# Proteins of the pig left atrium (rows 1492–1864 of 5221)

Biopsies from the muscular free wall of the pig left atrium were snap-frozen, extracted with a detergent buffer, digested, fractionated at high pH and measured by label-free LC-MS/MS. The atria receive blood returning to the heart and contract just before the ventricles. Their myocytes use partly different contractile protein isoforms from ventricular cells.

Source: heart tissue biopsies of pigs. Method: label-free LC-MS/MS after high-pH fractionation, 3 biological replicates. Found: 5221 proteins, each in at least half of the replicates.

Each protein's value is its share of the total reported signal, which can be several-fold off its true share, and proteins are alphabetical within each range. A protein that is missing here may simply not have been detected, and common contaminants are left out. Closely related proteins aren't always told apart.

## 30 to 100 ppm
gene_name	description
AARS2	alanyl-tRNA synthetase 2, mitochondrial
ABCA9	Uncharacterized protein
ABCF1	Sus scrofa ATP-binding cassette, sub-family F (GCN20), member 1 (ABCF1), mRNA.
ACLY	ATP citrate lyase
ACOT4	acyl-CoA thioesterase 4
ACTL6A	actin-like 6A
ACTR1B	ARP1 actin-related protein 1 homolog B, centractin beta (yeast)
ACYP1	Sus scrofa acylphosphatase 1, erythrocyte (common) type (ACYP1), transcript variant 1, mRNA.
ADCY6	Uncharacterized protein
AEBP1	Uncharacterized protein
AFM	afamin
AGO2	argonaute RISC catalytic component 2
AHCTF1	AT hook containing transcription factor 1
AIMP2	aminoacyl tRNA synthetase complex-interacting multifunctional protein 2
AIP	aryl hydrocarbon receptor interacting protein
ALCAM	activated leukocyte cell adhesion molecule
AMACR	alpha-methylacyl-CoA racemase
AMIGO3	GDP-mannose pyrophosphorylase B
ANKS1A	ankyrin repeat and sterile alpha motif domain containing 1A
AP1B1	adaptor-related protein complex 1, beta 1 subunit
APIP	APAF1 interacting protein
APOB	Uncharacterized protein
APP	amyloid beta A4 protein
APPL2	Sus scrofa amyloid beta (A4) precursor-like protein 2 (APLP2), mRNA.
ARHGEF7	Uncharacterized protein
ARMC10	Uncharacterized protein
ARPC5	Sus scrofa actin related protein 2/3 complex, subunit 5, 16kDa (ARPC5), mRNA.
ARRB1	arrestin, beta 1
ASAH1	N-acylsphingosine amidohydrolase (acid ceramidase) 1
ATL2	atlastin GTPase 2
ATP2B4	Uncharacterized protein
BCKDHB	Sus scrofa branched chain keto acid dehydrogenase E1, beta polypeptide (BCKDHB), nuclear gene encoding mitochondrial protein, mRNA.
BCLAF1	BCL2-associated transcription factor 1
BPNT1	3(2), 5-bisphosphate nucleotidase 1
BTF3	basic transcription factor 3
BUB3	BUB3 mitotic checkpoint protein
C10orf32	Sus scrofa chromosome 10 open reading frame 32 ortholog (C14H10orf32), mRNA.
C2H11orf58	chromosome 11 open reading frame 58
C4BPA	complement component 4 binding protein, alpha
CA4	carbonic anhydrase IV
CAMKK2	calcium/calmodulin-dependent protein kinase kinase 2, beta
CAPG	capping protein (actin filament), gelsolin-like
CARS	cysteinyl-tRNA synthetase
CCDC124	coiled-coil domain containing 124
CCDC22	coiled-coil domain containing 22
CD47	CD47 molecule
CDC5L	cell division cycle 5-like
CFI	complement factor I
CHD4	Chromodomain-helicase-DNA-binding protein 4
CHMP4B	charged multivesicular body protein 4B
CHP1	calcineurin-like EF-hand protein 1
CIRBP	cold inducible RNA binding protein
CLINT1	clathrin interactor 1
CLTB	clathrin, light chain B
CMBL	carboxymethylenebutenolidase homolog (Pseudomonas)
CMPK2	cytidine monophosphate (UMP-CMP) kinase 2, mitochondrial
CNNM3	cyclin and CBS domain divalent metal cation transport mediator 3
CNPY2	Sus scrofa canopy 2 homolog (zebrafish) (CNPY2), mRNA.
COASY	Sus scrofa CoA synthase (COASY), nuclear gene encoding mitochondrial protein, mRNA.
COBL	Uncharacterized protein
COL1A2	Sus scrofa collagen, type I, alpha 2 (COL1A2), mRNA.
COLGALT1	Glycosyltransferase 25 domain containing 1
COPB1	Sus scrofa coatomer protein complex, subunit beta 1 (COPB1), mRNA.
COPG2	Coatomer subunit gamma
COPZ1	coatomer protein complex, subunit zeta 1
COQ10B	coenzyme Q10 homolog B (S. cerevisiae)
CPNE1	Sus scrofa copine I (CPNE1), mRNA.
CRABP1	Sus scrofa cellular retinoic acid binding protein 1 (LOC100169745), mRNA.
CRKL	v-crk avian sarcoma virus CT10 oncogene homolog-like
CSE1L	exportin-2
CTSC	cathepsin C
CUL1	cullin 1
CUL2	cullin 2
CYGB	cytoglobin
CYP27A1	Sus scrofa cytochrome P450, family 27, subfamily A, polypeptide 1 (CYP27A1), nuclear gene encoding mitochondrial protein, mRNA.
DCTN3	Dynactin subunit 3
DCUN1D1	DCN1, defective in cullin neddylation 1, domain containing 1
DHRS7C	dehydrogenase/reductase (SDR family) member 7C
DKC1	dyskeratosis congenita 1, dyskerin
DMTN	dematin actin binding protein
DNAJA1	DnaJ (Hsp40) homolog, subfamily A, member 1
DNAJC19	DnaJ (Hsp40) homolog, subfamily C, member 19
DPY30	dpy-30 homolog (C. elegans)
EDC4	Uncharacterized protein
EHD3	EH-domain containing 3
EIF3E	
EIF3M	eukaryotic translation initiation factor 3, subunit M
EIF4A1	Sus scrofa eukaryotic translation initiation factor 4A1 (EIF4A1), mRNA.
EIF4A3	Eukaryotic initiation factor 4A-III
EIF4E	Uncharacterized protein
ENO2	enolase 2 (gamma, neuronal)
ENPP1	ectonucleotide pyrophosphatase/phosphodiesterase 1
ENSSSCG00000000166	transmembrane protein 263
ENSSSCG00000000511	RAB21, member RAS oncogene family
ENSSSCG00000001799	Uncharacterized protein
ENSSSCG00000002844	phosphorylase kinase, beta
ENSSSCG00000006079	heat-responsive protein 12
ENSSSCG00000007088	sorting nexin 5
ENSSSCG00000007369	junctophilin 2
ENSSSCG00000007738	Uncharacterized protein
ENSSSCG00000008172	phosducin-like 3
ENSSSCG00000009788	density-regulated protein
ENSSSCG00000010796	ubiquitin family domain containing 1
ENSSSCG00000011351	translation machinery associated 7 homolog (S. cerevisiae)
ENSSSCG00000011830	Uncharacterized protein
ENSSSCG00000012166	spermine synthase
ENSSSCG00000013036	FK506 binding protein 2, 13kDa
ENSSSCG00000014103	secretory carrier membrane protein 1
ENSSSCG00000016509	Uncharacterized protein
ENSSSCG00000017210	mitochondrial ribosomal protein S7
ENSSSCG00000017891	thioredoxin domain containing 17
ENSSSCG00000020978	Uncharacterized protein
ENSSSCG00000020981	Uncharacterized protein
ENSSSCG00000021213	thioredoxin-related transmembrane protein 1
ENSSSCG00000021317	Uncharacterized protein
ENSSSCG00000021391	Gamma-synuclein
ENSSSCG00000021595	Ras-related associated with diabetes
ENSSSCG00000022365	pyrophosphatase (inorganic) 2
ENSSSCG00000022904	Uncharacterized protein
ENSSSCG00000022912	5-nucleotidase, cytosolic IIIA
ENSSSCG00000023091	Uncharacterized protein
ENSSSCG00000023126	
ENSSSCG00000023888	glutathione peroxidase 7
ENSSSCG00000024244	Uncharacterized protein
ENSSSCG00000024863	Uncharacterized protein
ENSSSCG00000025429	Uncharacterized protein
ENSSSCG00000025669	Uncharacterized protein
ENSSSCG00000025813	small nuclear ribonucleoprotein D2 polypeptide 16.5kDa
ENSSSCG00000025890	RAB9B, member RAS oncogene family
ENSSSCG00000026204	chromosome 6 open reading frame 57
ENSSSCG00000026446	family with sequence similarity 136, member A
ENSSSCG00000026787	LSM1, U6 small nuclear RNA associated
ENSSSCG00000027073	Sus scrofa paraoxonase 2 (PON2), mRNA.
ENSSSCG00000027377	Uncharacterized protein
ENSSSCG00000027492	NFU1 iron-sulfur cluster scaffold
ENSSSCG00000027519	myomesin 3
ENSSSCG00000027883	
ENSSSCG00000028008	vesicle-associated membrane protein 3
ENSSSCG00000028100	Uncharacterized protein
ENSSSCG00000028133	poly-U binding splicing factor 60KDa
ENSSSCG00000028414	mitochondrial inner membrane organizing system 1
ENSSSCG00000028439	
ENSSSCG00000028494	protein kinase, cAMP-dependent, catalytic, beta
ENSSSCG00000028634	Uncharacterized protein
ENSSSCG00000028655	RAB18, member RAS oncogene family
ENSSSCG00000028809	Uncharacterized protein
ENSSSCG00000028968	ras-related C3 botulinum toxin substrate 1 (rho family, small GTP binding protein Rac1)
ENSSSCG00000029007	Uncharacterized protein
ENSSSCG00000029384	Uncharacterized protein
ENSSSCG00000029988	P450 (cytochrome) oxidoreductase
ENSSSCG00000030012	olfactomedin-like 1
ENSSSCG00000030092	Uncharacterized protein
ENSSSCG00000030106	Uncharacterized protein
ENSSSCG00000030543	coactosin-like F-actin binding protein 1
ENSSSCG00000030970	
ENSSSCP00000011541	mitochondrial amidoxime reducing component 2
ENSSSCP00000021538	septin 10
EPS15L1	epidermal growth factor receptor pathway substrate 15-like 1
ERH	Sus scrofa enhancer of rudimentary homolog (Drosophila) (ERH), mRNA.
ETF1	eukaryotic translation termination factor 1
EXOC7	exocyst complex component 7
FADD	protein FADD
FAM120A	family with sequence similarity 120A
FAM129B	family with sequence similarity 129, member B
FAM49B	family with sequence similarity 49, member B
FAM98B	family with sequence similarity 98, member B
FBLN2	Uncharacterized protein
FCN2	Sus scrofa ficolin (collagen/fibrinogen domain containing lectin) 2 (hucolin) (FCN2), mRNA.
FDPS	Sus scrofa farnesyl diphosphate synthase (FDPS), mRNA.
FDXR	NADPH:adrenodoxin oxidoreductase, mitochondrial
FKBP8	FK506 binding protein 8, 38kDa
FMOD	Fibromodulin
FSD2	fibronectin type III and SPRY domain containing 2
G6PD	glucose-6-phosphate dehydrogenase
GART	phosphoribosylglycinamide formyltransferase, phosphoribosylglycinamide synthetase, phosphoribosylaminoimidazole synthetase
GBE1	Uncharacterized protein
GIMAP4	GTPase, IMAP family member 4
GMPS	
GNA11	Sus scrofa guanine nucleotide binding protein (G protein), alpha 11 (Gq class) (GNA11), mRNA.
GNB5	guanine nucleotide binding protein (G protein), beta 5
GPC4	glypican 4
GPHN	gephyrin
GSK3B	Sus scrofa glycogen synthase kinase 3 beta (GSK3B), mRNA.
GTF2I	general transcription factor IIi
HBS1L	HBS1-like translational GTPase
HCLS1	hematopoietic cell-specific Lyn substrate 1
HEBP2	heme binding protein 2
HEXA	
HEXB	Sus scrofa hexosaminidase B (beta polypeptide) (HEXB), mRNA.
HK2	Sus scrofa hexokinase 2 (HK2), mRNA.
HNMT	histamine N-methyltransferase
HNRPDL	heterogeneous nuclear ribonucleoprotein D-like
HOGA1	4-hydroxy-2-oxoglutarate aldolase 1
IGBP1	immunoglobulin (CD79A) binding protein 1
IKBKB	inhibitor of kappa light polypeptide gene enhancer in B-cells, kinase beta
ILVBL	ilvB (bacterial acetolactate synthase)-like
ISCA2	iron-sulfur cluster assembly 2
IST1	Uncharacterized protein
ITGA1	integrin, alpha 1
JPH1	junctophilin 1
KIAA0368	
KLHL31	kelch-like family member 31
KPNA3	importin subunit alpha-3
KYAT1	cysteine conjugate-beta lyase, cytoplasmic
LCP2	lymphocyte cytosolic protein 2 (SH2 domain containing leukocyte protein of 76kDa)
LGALSL	Uncharacterized protein
LGMN	Uncharacterized protein
LOC780416	ubiquitin-conjugating enzyme E2K
LRG1	leucine-rich alpha-2-glycoprotein 1
LRRC59	Uncharacterized protein
LYRM1	LYR motif containing 1
MAP1A	microtubule-associated protein 1A
MAP1LC3A	Sus scrofa microtubule-associated protein 1 light chain 3 alpha (MAP1LC3A), mRNA.
MAP1S	microtubule-associated protein 1S
MAP3K20	Uncharacterized protein
MAPKAPK2	
MBNL1	muscleblind-like splicing regulator 1
MEMO1	mediator of cell motility 1
METAP2	Methionine aminopeptidase
MFAP5	microfibrillar associated protein 5
MRPL11	mitochondrial ribosomal protein L11
MRPL15	mitochondrial ribosomal protein L15
MRPL38	mitochondrial ribosomal protein L38
MRPL39	
MRPS35	mitochondrial ribosomal protein S35
MRPS5	mitochondrial ribosomal protein S5
MTA2	metastasis associated 1 family, member 2
MTHFD1	methylenetetrahydrofolate dehydrogenase (NADP+ dependent) 1, methenyltetrahydrofolate cyclohydrolase, formyltetrahydrofolate synthetase
MTIF2	mitochondrial translational initiation factor 2
MTX1	Sus scrofa metaxin 1 (MTX1), nuclear gene encoding mitochondrial protein, mRNA.
MX1	Sus scrofa myxovirus (influenza virus) resistance 1, interferon-inducible protein p78 (mouse) (MX1), mRNA.
MYH11	myosin, heavy chain 11, smooth muscle
MYH14	
MYL12A	myosin, light chain 12B, regulatory
MYLK	myosin light chain kinase
NAA10	N(alpha)-acetyltransferase 10, NatA catalytic subunit
NANS	N-acetylneuraminic acid synthase
NCCRP1	non-specific cytotoxic cell receptor protein 1 homolog (zebrafish)
NDUFAF4	NADH dehydrogenase (ubiquinone) complex I, assembly factor 4
NDUFAF6	NADH dehydrogenase (ubiquinone) complex I, assembly factor 6
NLRX1	NLR family member X1
NRP1	Uncharacterized protein
NUCKS1	nuclear casein kinase and cyclin-dependent kinase substrate 1
NUDT2	Bis(5'-nucleosyl)-tetraphosphatase [asymmetrical]
NUDT9	nudix (nucleoside diphosphate linked moiety X)-type motif 9
NUP153	nucleoporin 153kDa
OSBPL11	oxysterol binding protein-like 11
OXSM	3-oxoacyl-ACP synthase, mitochondrial
PA2G4	proliferation-associated 2G4, 38kDa
PACS1	phosphofurin acidic cluster sorting protein 1
PANK4	pantothenate kinase 4
PBLD	phenazine biosynthesis-like protein domain containing
PCOLCE	procollagen C-endopeptidase enhancer
PDK2	pyruvate dehydrogenase kinase, isozyme 2
PDPR	Uncharacterized protein
PFN2	profilin 2
PGF-Rb	platelet-derived growth factor receptor, beta polypeptide
PHF6	PHD finger protein 6
PITPNA	Uncharacterized protein
PKIA	protein kinase (cAMP-dependent, catalytic) inhibitor alpha
PLCB1	Uncharacterized protein
PLCD1	phospholipase C, delta 1
PLIN3	perilipin 3
PLOD1	procollagen-lysine, 2-oxoglutarate 5-dioxygenase 1
PNPT1	Uncharacterized protein
PPA2	Uncharacterized protein
PPM1A	protein phosphatase, Mg2+/Mn2+ dependent, 1A
PPM1F	protein phosphatase, Mg2+/Mn2+ dependent, 1F
PPME1	protein phosphatase methylesterase 1
PPOX	Orexin
PPP1R12A	protein phosphatase 1, regulatory subunit 12A
PPP1R3A	protein phosphatase 1, regulatory subunit 3A
PPP2R5A	protein phosphatase 2, regulatory subunit B, alpha
PPP3CC	Serine/threonine-protein phosphatase
PRKRA	protein kinase, interferon-inducible double stranded RNA dependent activator
PRRC2C	proline-rich coiled-coil 2C
PSMD5	Uncharacterized protein
PSMF1	Sus scrofa proteasome (prosome, macropain) inhibitor subunit 1 (PI31) (PSMF1), mRNA.
PTGFRN	
PTPA	protein phosphatase 2A activator, regulatory subunit 4
PTPMT1	protein tyrosine phosphatase, mitochondrial 1
PTPN11	protein tyrosine phosphatase, non-receptor type 11
PTRH2	peptidyl-tRNA hydrolase 2
PXDN	Uncharacterized protein
QKI	QKI, KH domain containing, RNA binding
RAB3GAP1	RAB3 GTPase activating protein subunit 1 (catalytic)
RAD23A	RAD23 homolog A (S. cerevisiae)
RALB	v-ral simian leukemia viral oncogene homolog B
RALY	RALY heterogeneous nuclear ribonucleoprotein
RBBP4	Uncharacterized protein
RBM14	RNA binding motif protein 14
RBM39	Uncharacterized protein
RBM4	RNA binding motif protein 4
RBM8A	RNA binding motif protein 8A
RBPMS	RNA binding protein with multiple splicing
RCN2	reticulocalbin 2, EF-hand calcium binding domain
RCSD1	RCSD domain containing 1
RHOB	Sus scrofa ras homolog gene family, member B (RHOB), mRNA.
RNF123	Uncharacterized protein
RPAP1	RNA polymerase II associated protein 1
RPL37	ribosomal protein L37
RPN2	Sus scrofa ribophorin II (RPN2), mRNA.
RPS27L	ribosomal protein S27-like
RTN3	reticulon 3
SAE1	SUMO1 activating enzyme subunit 1
SART3	squamous cell carcinoma antigen recognized by T cells 3
SCFD1	sec1 family domain containing 1
SCP2	podocan
SDR39U1	short chain dehydrogenase/reductase family 39U, member 1
SEC24C	SEC24 family member C
SERPINB9	serpin peptidase inhibitor, clade B (ovalbumin), member 9
SFXN4	sideroflexin 4
SGCD	sarcoglycan, delta (35kDa dystrophin-associated glycoprotein)
SGPL1	sphingosine-1-phosphate lyase 1
SGTA	small glutamine-rich tetratricopeptide repeat (TPR)-containing, alpha
SH3GLB1	Sus scrofa SH3-domain GRB2-like endophilin B1 (SH3GLB1), mRNA.
SH3GLB2	SH3-domain GRB2-like endophilin B2
SIRT3	Sus scrofa sirtuin 3 (SIRT3), nuclear gene encoding mitochondrial protein, mRNA.
SMC3	structural maintenance of chromosomes 3
SMYD5	SMYD family member 5
SNRPA	Sus scrofa small nuclear ribonucleoprotein polypeptide A (SNRPA), mRNA.
SNU13	NHP2 non-histone chromosome protein 2-like 1 (S. cerevisiae)
SPATS2L	spermatogenesis associated, serine-rich 2-like
SPG20	Uncharacterized protein
SPON1	spondin 1, extracellular matrix protein
SPRYD4	Uncharacterized protein
SRP68	signal recognition particle 68kDa
SRRT	serrate, RNA effector molecule
Ssc.49472	Uncharacterized protein
STAT3	Sus scrofa signal transducer and activator of transcription 3 (acute-phase response factor) (STAT3), mRNA.
STAT5A	Sus scrofa signal transducer and activator of transcription 5A (STAT5A), mRNA.
STAT5B	Sus scrofa signal transducer and activator of transcription 5B (STAT5B), mRNA.
STK38L	Uncharacterized protein
STX7	syntaxin 7
SULF2	Uncharacterized protein
SWAP70	SWAP switching B-cell complex 70kDa subunit
SYNPO2	synaptopodin 2
TAMM41	TAM41, mitochondrial translocator assembly and maintenance protein, homolog (S. cerevisiae)
TANC1	
TARS	
TBRG4	Sus scrofa cell cycle progression 2 protein (CPR2), mRNA.
TCEA1	transcription elongation factor A (SII), 1
TFG	TRK-fused gene
THRAP3	thyroid hormone receptor associated protein 3
THUMPD1	THUMP domain containing 1
TIMM8B	translocase of inner mitochondrial membrane 8 homolog B (yeast)
TMED7	transmembrane emp24 protein transport domain containing 7
TMOD3	Sus scrofa tropomodulin 3 (ubiquitous) (TMOD3), mRNA.
TMX3	thioredoxin-related transmembrane protein 3
TNKS1BP1	tankyrase 1 binding protein 1, 182kDa
TNS3	tensin 3
TOMM40	translocase of outer mitochondrial membrane 40 homolog (yeast)
TPP1	tripeptidyl peptidase I
TRIOBP	Uncharacterized protein
TRIP10	Uncharacterized protein
TRMT112	tRNA methyltransferase 11-2 homolog (S. cerevisiae)
TSFM	Ts translation elongation factor, mitochondrial
TUBA3	Tubulin alpha-1B chain
TUBG1	tubulin, gamma 2
UBA6	ubiquitin-like modifier activating enzyme 6
UBAP2L	Uncharacterized protein
UBCH5B	Sus scrofa ubiquitin-conjugating enzyme E2D 2 (UBE2D2), mRNA.
UBE3A	ubiquitin protein ligase E3A
UBR4	Uncharacterized protein
UFD1	ubiquitin fusion degradation 1 like (yeast)
UMPS	uridine monophosphate synthetase
USP15	Ubiquitin carboxyl-terminal hydrolase
USP9X	Ubiquitin carboxyl-terminal hydrolase
VPS13C	Uncharacterized protein
VPS4A	Sus scrofa vacuolar protein sorting 4 homolog A (S. cerevisiae) (VPS4A), mRNA.
WDR37	Sus scrofa WD repeat domain 37 (WDR37), mRNA.
WDR92	Uncharacterized protein
WNK4	cyclin N-terminal domain containing 1